## APZ42_032827, Serine/threonine protein phosphatase 2A regulatory subunit in Daphnia magna

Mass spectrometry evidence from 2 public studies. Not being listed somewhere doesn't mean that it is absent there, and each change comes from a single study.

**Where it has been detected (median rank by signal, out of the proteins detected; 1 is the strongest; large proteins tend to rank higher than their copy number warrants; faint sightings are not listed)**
- gut | rank 1200 of 5000 (1 study)
- whole body | rank 1400 of 4400 (1 study)
- whole organism | rank 1300 of 2300 (1 study)